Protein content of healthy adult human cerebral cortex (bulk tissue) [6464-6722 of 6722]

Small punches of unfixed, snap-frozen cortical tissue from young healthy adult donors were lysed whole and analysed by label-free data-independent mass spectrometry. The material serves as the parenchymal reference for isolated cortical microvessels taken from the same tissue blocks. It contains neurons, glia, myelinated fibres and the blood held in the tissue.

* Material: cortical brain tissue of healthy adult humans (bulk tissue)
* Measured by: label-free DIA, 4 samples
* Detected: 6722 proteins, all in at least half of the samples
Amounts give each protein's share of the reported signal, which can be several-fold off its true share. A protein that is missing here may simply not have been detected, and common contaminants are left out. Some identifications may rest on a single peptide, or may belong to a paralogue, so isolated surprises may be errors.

| gene | description | amount (ppm) |
| --- | --- | --- |
| LRWD1 | Leucine-rich repeat and WD repeat-containing protein 1 | 0.55 |
| ALG6 | Dolichyl pyrophosphate Man9GlcNAc2 alpha-1,3-glucosyltransferase | 0.55 |
| PLPP7 | Inactive phospholipid phosphatase 7 | 0.54 |
| SYK | Tyrosine-protein kinase SYK | 0.54 |
| RPRD1A | Regulation of nuclear pre-mRNA domain-containing protein 1A | 0.54 |
| LRRC20 | Leucine-rich repeat-containing protein 20 | 0.54 |
| TUBG2 | Tubulin gamma-2 chain | 0.54 |
| FOXO3B | Forkhead box protein O3B | 0.54 |
| KSR1 | Kinase suppressor of Ras 1 | 0.54 |
| ARNT2 | Aryl hydrocarbon receptor nuclear translocator 2 | 0.53 |
| VSTM2L | V-set and transmembrane domain-containing protein 2-like protein | 0.53 |
| KDM8 | Bifunctional peptidase and arginyl-hydroxylase JMJD5 | 0.53 |
| CELF4 | CUGBP Elav-like family member 4 | 0.53 |
| SOS2 | Son of sevenless homolog 2 | 0.52 |
| ZNF483 | Zinc finger protein 483 | 0.52 |
| POLR2C | DNA-directed RNA polymerase II subunit RPB3 | 0.52 |
| LTBP3 | Latent-transforming growth factor beta-binding protein 3 | 0.52 |
| NYAP2 | Neuronal tyrosine-phosphorylated phosphoinositide-3-kinase adapter 2 | 0.52 |
| VANGL2 | Vang-like protein 2 | 0.51 |
| HFE | Hereditary hemochromatosis protein | 0.51 |
| KRT19 | Keratin, type I cytoskeletal 19 | 0.51 |
| TMEM260 | Protein O-mannosyl-transferase TMEM260 | 0.51 |
| SNX14 | Sorting nexin-14 | 0.51 |
| TRIM65 | E3 ubiquitin-protein ligase TRIM65 | 0.51 |
| HEMK2 | Methyltransferase HEMK2 | 0.51 |
| RNF121 | E3 ubiquitin ligase RNF121 | 0.51 |
| MRPL20 | Large ribosomal subunit protein bL20m | 0.51 |
| BLNK | B-cell linker protein | 0.5 |
| TMTC2 | Protein O-mannosyl-transferase TMTC2 | 0.5 |
| VSIR | V-type immunoglobulin domain-containing suppressor of T-cell activation | 0.5 |
| XPO6 | Exportin-6 | 0.5 |
| EVPL | Envoplakin | 0.5 |
| ELOVL4 | Very long chain fatty acid elongase 4 | 0.49 |
| ZNF512B | Zinc finger protein 512B | 0.49 |
| NIPAL2 | NIPA-like protein 2 | 0.49 |
| SLC38A7 | Sodium-coupled neutral amino acid transporter 7 | 0.49 |
| RASA4B/RASA4 | Ras GTPase-activating protein 4B | 0.48 |
| FNBP4 | Formin-binding protein 4 | 0.48 |
| TMEM53 | Transmembrane protein 53 | 0.48 |
| ATP6V0A2 | V-type proton ATPase 116 kDa subunit a 2 | 0.47 |
| ZCCHC3 | Zinc finger CCHC domain-containing protein 3 | 0.47 |
| KCTD7 | BTB/POZ domain-containing protein KCTD7 | 0.47 |
| SHISA9 | Protein shisa-9 | 0.47 |
| ZNRD2 | Protein ZNRD2 | 0.46 |
| ACP6 | Lysophosphatidic acid phosphatase type 6 | 0.46 |
| CLPX | ATP-dependent clpX-like chaperone, mitochondrial | 0.46 |
| RNF2 | E3 ubiquitin-protein ligase RING2 | 0.46 |
| NOP16 | Nucleolar protein 16 | 0.46 |
| POLR3A | DNA-directed RNA polymerase III subunit RPC1 | 0.46 |
| HOOK1 | Protein Hook homolog 1 | 0.45 |
| TMEM51 | Transmembrane protein 51 | 0.45 |
| KPTN | KICSTOR complex protein kaptin | 0.44 |
| NR2C2 | Nuclear receptor subfamily 2 group C member 2 | 0.44 |
| COL9A3 | Collagen alpha-3(IX) chain | 0.44 |
| SELENOO | Protein adenylyltransferase SelO, mitochondrial | 0.44 |
| PELO | Protein pelota homolog | 0.44 |
| PYCARD | Apoptosis-associated speck-like protein containing a CARD | 0.44 |
| ELFN1 | Protein ELFN1 | 0.44 |
| PHF1 | PHD finger protein 1 | 0.44 |
| C8B | Complement component C8 beta chain | 0.44 |
| BTAF1 | TATA-binding protein-associated factor 172 | 0.43 |
| MED15 | Mediator of RNA polymerase II transcription subunit 15 | 0.43 |
| INTS10 | Integrator complex subunit 10 | 0.43 |
| SLC25A28 | Mitoferrin-2 | 0.43 |
| IRAG1 | Inositol 1,4,5-triphosphate receptor associated 1 | 0.42 |
| MRPL30 | Large ribosomal subunit protein uL30m | 0.42 |
| CTR9 | RNA polymerase-associated protein CTR9 homolog | 0.42 |
| MED24 | Mediator of RNA polymerase II transcription subunit 24 | 0.42 |
| HERPUD1 | Homocysteine-responsive endoplasmic reticulum-resident ubiquitin-like domain member 1 protein | 0.42 |
| P2RX4 | P2X purinoceptor 4 | 0.42 |
| ATP13A3 | Polyamine-transporting ATPase 13A3 | 0.42 |
| RBMS1 | RNA-binding motif, single-stranded-interacting protein 1 | 0.42 |
| C8orf33 | UPF0488 protein C8orf33 | 0.42 |
| LPIN2 | Phosphatidate phosphatase LPIN2 | 0.42 |
| RAB30 | Ras-related protein Rab-30 | 0.42 |
| TMEM115 | Transmembrane protein 115 | 0.41 |
| CHD1L | Chromodomain-helicase-DNA-binding protein 1-like | 0.41 |
| UBAP2 | Ubiquitin-associated protein 2 | 0.41 |
| VPS37C | Vacuolar protein sorting-associated protein 37C | 0.41 |
| DOC2B | Double C2-like domain-containing protein beta | 0.41 |
| UST | Uronyl 2-sulfotransferase | 0.41 |
| ITGA9 | Integrin alpha-9 | 0.41 |
| LYPD1 | Ly6/PLAUR domain-containing protein 1 | 0.41 |
| PRPF39 | Pre-mRNA-processing factor 39 | 0.41 |
| RFC3 | Replication factor C subunit 3 | 0.41 |
| CHMP4A | Charged multivesicular body protein 4a | 0.4 |
| MED14 | Mediator of RNA polymerase II transcription subunit 14 | 0.4 |
| SLCO2A1 | Solute carrier organic anion transporter family member 2A1 | 0.4 |
| ARSD | Arylsulfatase D | 0.39 |
| ZDHHC3 | Palmitoyltransferase ZDHHC3 | 0.39 |
| NHSL3 | NHS-like protein 3 | 0.39 |
| CRIM1 | Cysteine-rich motor neuron 1 protein | 0.38 |
| FARS2 | Phenylalanine--tRNA ligase, mitochondrial | 0.38 |
| NFKBIA | NF-kappa-B inhibitor alpha | 0.38 |
| ARHGEF10 | Rho guanine nucleotide exchange factor 10 | 0.38 |
| RPP30 | Ribonuclease P protein subunit p30 | 0.37 |
| POLG | DNA polymerase subunit gamma-1 | 0.37 |
| GRM4 | Metabotropic glutamate receptor 4 | 0.37 |
| DUS2 | tRNA-dihydrouridine(20) synthase [NAD(P)+]-like | 0.37 |
| TBC1D1 | TBC1 domain family member 1 | 0.36 |
| TM6SF1 | Transmembrane 6 superfamily member 1 | 0.36 |
| MRPS6 | Small ribosomal subunit protein bS6m | 0.36 |
| XRN1 | 5'-3' exoribonuclease 1 | 0.36 |
| CUX1 | Homeobox protein cut-like 1 | 0.36 |
| EFCAB14 | EF-hand calcium-binding domain-containing protein 14 | 0.35 |
| LRRN1 | Leucine-rich repeat neuronal protein 1 | 0.35 |
| NRBF2 | Nuclear receptor-binding factor 2 | 0.35 |
| DPP8 | Dipeptidyl peptidase 8 | 0.35 |
| RBM45 | RNA-binding protein 45 | 0.35 |
| ANGPT2 | Angiopoietin-2 | 0.35 |
| LRRC7 | Leucine-rich repeat-containing protein 7 | 0.34 |
| PPP1R18 | Phostensin | 0.34 |
| RPL7L1 | Ribosomal protein uL30-like | 0.34 |
| AP5B1 | AP-5 complex subunit beta-1 | 0.34 |
| DDX56 | Probable ATP-dependent RNA helicase DDX56 | 0.34 |
| AKAP8 | A-kinase anchor protein 8 | 0.34 |
| CABLES2 | CDK5 and ABL1 enzyme substrate 2 | 0.33 |
| HSD11B1L | Hydroxysteroid 11-beta-dehydrogenase 1-like protein | 0.33 |
| PYROXD2 | Pyridine nucleotide-disulfide oxidoreductase domain-containing protein 2 | 0.33 |
| F12 | Coagulation factor XII | 0.33 |
| UCKL1 | Uridine-cytidine kinase-like 1 | 0.33 |
| SLC43A3 | Equilibrative nucleobase transporter 1 | 0.33 |
| MAP9 | Microtubule-associated protein 9 | 0.32 |
| ZMAT4 | Zinc finger matrin-type protein 4 | 0.32 |
| MRPL48 | Large ribosomal subunit protein mL48 | 0.32 |
| TXNDC16 | Thioredoxin domain-containing protein 16 | 0.32 |
| UQCC4 | Ubiquinol-cytochrome c reductase complex assembly factor 4 | 0.32 |
| CBX8 | Chromobox protein homolog 8 | 0.31 |
| PARVB | Beta-parvin | 0.31 |
| MANBAL | Protein MANBAL | 0.31 |
| RNASE7 | Ribonuclease 7 | 0.31 |
| URB2 | Unhealthy ribosome biogenesis protein 2 homolog | 0.31 |
| JMY | Junction-mediating and -regulatory protein | 0.3 |
| CD68 | Macrosialin | 0.3 |
| CLN3 | Battenin | 0.3 |
| MMGT1 | ER membrane protein complex subunit 5 | 0.3 |
| BTBD2 | BTB/POZ domain-containing protein 2 | 0.3 |
| SIN3B | Paired amphipathic helix protein Sin3b | 0.29 |
| TPGS2 | Tubulin polyglutamylase complex subunit 2 | 0.29 |
| FAM89B | Leucine repeat adapter protein 25 | 0.29 |
| PARD3 | Partitioning defective 3 homolog | 0.29 |
| NELL1 | Protein kinase C-binding protein NELL1 | 0.29 |
| ETNPPL | Ethanolamine-phosphate phospho-lyase | 0.28 |
| SPRY4 | Protein sprouty homolog 4 | 0.28 |
| POLR2H | DNA-directed RNA polymerases I, II, and III subunit RPABC3 | 0.28 |
| LIMK1 | LIM domain kinase 1 | 0.28 |
| CST4 | Cystatin-S | 0.28 |
| INPP5E | Phosphatidylinositol polyphosphate 5-phosphatase type IV | 0.28 |
| OPRPN | Opiorphin prepropeptide | 0.28 |
| CHRM2 | Muscarinic acetylcholine receptor M2 | 0.28 |
| DDX41 | Probable ATP-dependent RNA helicase DDX41 | 0.27 |
| FYTTD1 | UAP56-interacting factor | 0.27 |
| ACTR5 | Actin-related protein 5 | 0.27 |
| DDX60 | Probable ATP-dependent RNA helicase DDX60 | 0.27 |
| NR3C1 | Glucocorticoid receptor | 0.27 |
| RCBTB2 | RCC1 and BTB domain-containing protein 2 | 0.27 |
| CHMP3 | Charged multivesicular body protein 3 | 0.27 |
| PRKAG2 | 5'-AMP-activated protein kinase subunit gamma-2 | 0.27 |
| PNISR | Arginine/serine-rich protein PNISR | 0.27 |
| RRAGD | Ras-related GTP-binding protein D | 0.26 |
| TCF25 | Ribosome quality control complex subunit TCF25 | 0.26 |
| MAP3K5 | Mitogen-activated protein kinase kinase kinase 5 | 0.26 |
| CYP2U1 | Cytochrome P450 2U1 | 0.26 |
| SMYD3 | Histone-lysine N-methyltransferase SMYD3 | 0.26 |
| MDK | Midkine | 0.25 |
| KLHL11 | Kelch-like protein 11 | 0.25 |
| CYGB | Cytoglobin | 0.25 |
| ANAPC5 | Anaphase-promoting complex subunit 5 | 0.25 |
| POLR2M | DNA-directed RNA polymerase II subunit GRINL1A | 0.25 |
| AEBP1 | Adipocyte enhancer-binding protein 1 | 0.25 |
| CHN2 | Beta-chimaerin | 0.25 |
| PLPPR3 | Phospholipid phosphatase-related protein type 3 | 0.25 |
| INTS3 | Integrator complex subunit 3 | 0.25 |
| FYCO1 | FYVE and coiled-coil domain-containing protein 1 | 0.25 |
| CTDSP1 | Carboxy-terminal domain RNA polymerase II polypeptide A small phosphatase 1 | 0.24 |
| TMEM47 | Transmembrane protein 47 | 0.24 |
| TBC1D10A | TBC1 domain family member 10A | 0.24 |
| AP4S1 | AP-4 complex subunit sigma-1 | 0.24 |
| COX19 | Cytochrome c oxidase assembly protein COX19 | 0.24 |
| PDE5A | cGMP-specific 3',5'-cyclic phosphodiesterase | 0.23 |
| AAR2 | Protein AAR2 homolog | 0.23 |
| FHIP1B | FHF complex subunit HOOK-interacting protein 1B | 0.23 |
| KLHDC9 | Kelch domain-containing protein 9 | 0.23 |
| BRMS1L | Breast cancer metastasis-suppressor 1-like protein | 0.23 |
| PNO1 | RNA-binding protein PNO1 | 0.22 |
| SEMA6B | Semaphorin-6B | 0.22 |
| RASIP1 | Ras-interacting protein 1 | 0.22 |
| NAA38 | N-alpha-acetyltransferase 38, NatC auxiliary subunit | 0.22 |
| EIF4E3 | Eukaryotic translation initiation factor 4E type 3 | 0.22 |
| DDX50 | ATP-dependent RNA helicase DDX50 | 0.22 |
| RSRC2 | Arginine/serine-rich coiled-coil protein 2 | 0.22 |
| RFC1 | Replication factor C subunit 1 | 0.22 |
| RARRES2 | Retinoic acid receptor responder protein 2 | 0.22 |
| GTF2H4 | General transcription factor IIH subunit 4 | 0.21 |
| SLC27A3 | Long-chain fatty acid transport protein 3 | 0.21 |
| RIOX1 | Ribosomal oxygenase 1 | 0.21 |
| INTS9 | Integrator complex subunit 9 | 0.2 |
| UTP3 | Something about silencing protein 10 | 0.2 |
| AKT2 | RAC-beta serine/threonine-protein kinase | 0.2 |
| CDK19 | Cyclin-dependent kinase 19 | 0.2 |
| MMP2 | 72 kDa type IV collagenase | 0.2 |
| STARD5 | StAR-related lipid transfer protein 5 | 0.19 |
| MRPS21 | Small ribosomal subunit protein bS21m | 0.19 |
| ANTXR2 | Anthrax toxin receptor 2 | 0.19 |
| HEATR1 | HEAT repeat-containing protein 1 | 0.19 |
| LILRB1 | Leukocyte immunoglobulin-like receptor subfamily B member 1 | 0.18 |
| AKAP9 | A-kinase anchor protein 9 | 0.18 |
| PIGQ | Phosphatidylinositol N-acetylglucosaminyltransferase subunit Q | 0.18 |
| MFSD3 | Major facilitator superfamily domain-containing protein 3 | 0.18 |
| ARHGAP12 | Rho GTPase-activating protein 12 | 0.17 |
| GIGYF2 | GRB10-interacting GYF protein 2 | 0.17 |
| INTS6 | Integrator complex subunit 6 | 0.17 |
| ERAP2 | Endoplasmic reticulum aminopeptidase 2 | 0.17 |
| COMMD10 | COMM domain-containing protein 10 | 0.17 |
| TTC38 | Tetratricopeptide repeat protein 38 | 0.17 |
| CYP4F11 | Cytochrome P450 4F11 | 0.17 |
| EPHA3 | Ephrin type-A receptor 3 | 0.17 |
| SETD1A | Histone-lysine N-methyltransferase SETD1A | 0.17 |
| PEX12 | Peroxisome assembly protein 12 | 0.16 |
| CDKAL1 | Threonylcarbamoyladenosine tRNA methylthiotransferase | 0.16 |
| LRCH4 | Leucine-rich repeat and calponin homology domain-containing protein 4 | 0.15 |
| FOXK2 | Forkhead box protein K2 | 0.15 |
| P3H1 | Prolyl 3-hydroxylase 1 | 0.14 |
| HECA | Headcase protein homolog | 0.14 |
| PRPF38B | Pre-mRNA-splicing factor 38B | 0.14 |
| DNAJC21 | DnaJ homolog subfamily C member 21 | 0.14 |
| MED17 | Mediator of RNA polymerase II transcription subunit 17 | 0.14 |
| TOE1 | Target of EGR1 protein 1 | 0.14 |
| UNC93B1 | Protein unc-93 homolog B1 | 0.14 |
| ZC3H11A | Zinc finger CCCH domain-containing protein 11A | 0.13 |
| MED23 | Mediator of RNA polymerase II transcription subunit 23 | 0.13 |
| ZNF185 | Zinc finger protein 185 | 0.13 |
| ACHE | Acetylcholinesterase | 0.13 |
| ENOSF1 | Mitochondrial enolase superfamily member 1 | 0.12 |
| ZNF385A | Zinc finger protein 385A | 0.12 |
| SOAT1 | Sterol O-acyltransferase 1 | 0.11 |
| SP100 | Nuclear autoantigen Sp-100 | 0.11 |
| CASC3 | Protein CASC3 | 0.11 |
| INTS8 | Integrator complex subunit 8 | 0.1 |
| ZFYVE9 | Zinc finger FYVE domain-containing protein 9 | 0.098 |
| ADRA1B | Alpha-1B adrenergic receptor | 0.096 |
| CTDP1 | RNA polymerase II subunit A C-terminal domain phosphatase | 0.094 |
| PIGN | GPI ethanolamine phosphate transferase 1 | 0.089 |
| RIF1 | Telomere-associated protein RIF1 | 0.088 |
| LBP | Lipopolysaccharide-binding protein | 0.088 |
| B4GALT7 | Beta-1,4-galactosyltransferase 7 | 0.083 |
| USF2 | Upstream stimulatory factor 2 | 0.083 |
| INTS4 | Integrator complex subunit 4 | 0.083 |
| DGCR2 | Integral membrane protein DGCR2/IDD | 0.072 |
| DCP1A | mRNA-decapping enzyme 1A | 0.072 |
| CPN2 | Carboxypeptidase N subunit 2 | 0.071 |
| SLCO1C1 | Solute carrier organic anion transporter family member 1C1 | 0.068 |
| B3GNT2 | N-acetyllactosaminide beta-1,3-N-acetylglucosaminyltransferase 2 | 0.061 |
| HEXIM2 | Protein HEXIM2 | 0.057 |
| EBP | 3-beta-hydroxysteroid-Delta(8),Delta(7)-isomerase | 0.056 |
| TMEM62 | Transmembrane protein 62 | 0.054 |
| HYKK | Hydroxylysine kinase | 0.048 |
| POMT1 | Protein O-mannosyl-transferase 1 | 0.038 |
| ZG16B | Pancreatic adenocarcinoma up-regulated factor | 0.036 |